TG 53:6

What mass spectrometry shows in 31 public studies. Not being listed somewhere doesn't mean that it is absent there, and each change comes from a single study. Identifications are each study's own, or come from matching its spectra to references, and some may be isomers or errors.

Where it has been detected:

blood plasma (Homo sapiens): 7 studies
blood serum (Homo sapiens): 4 studies
liver (Mus musculus): 4 studies
sciatic nerve (Mus musculus): 3 studies
kidney (Mus musculus): 2 studies
blood plasma (Mus musculus): 2 studies
blood plasma (Rattus norvegicus): 2 studies
Huh-7 Lok cells (Homo sapiens): 1 study
subcutaneous adipose tissue (Homo sapiens): 1 study
visceral adipose tissue (Homo sapiens): 1 study
aortic valve (Homo sapiens): 1 study
Hep3B cells (Homo sapiens): 1 study
retina (Mus musculus): 1 study
dorsal root ganglion (Mus musculus): 1 study
epididymal adipose tissue (Mus musculus): 1 study
cerebral cortex (Mus musculus): 1 study
skeletal muscle (Mus musculus): 1 study
lung airways (Mus musculus): 1 study
feces (Mus musculus): 1 study
supraspinatus muscle (Rattus norvegicus): 1 study
distal colon (Rattus norvegicus): 1 study
colon (Rattus norvegicus): 1 study
intestinal neoplasm (Rattus norvegicus): 1 study
blood serum (Rattus norvegicus): 1 study
gastrocnemius muscle (Rattus norvegicus): 1 study
kidney (Rattus norvegicus): 1 study
lung (Rattus norvegicus): 1 study
liver (Rattus norvegicus): 1 study

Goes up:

tricuspid aortic valve tissue from female patients with fibro-calcific aortic valve disease; calcific vs mildly diseased section: 2.3-fold (n=6)
colon of rats; fish oil vs control: 3-fold (n=3)
colon of rats; fish oil vs no fish oil, both with AOM: 5.4-fold (n=3)
distal colon of rats; fish oil vs no fish oil, without tumor: 3.8-fold (n=3)
distal colon of rats; fish oil vs no fish oil, with tumor: 3.7-fold (n=3)
dorsal root ganglia of male C57BL/6 mice; high-fat diet vs control diet, at 16 weeks: 2.9-fold (n=10)
sciatic nerve of mice; db/db diabetic vs db/m control: 1.9-fold (n=10)
subcutaneous white adipose tissue pools from humans; obese vs lean, subcutaneous depot: 2.7-fold (n=3)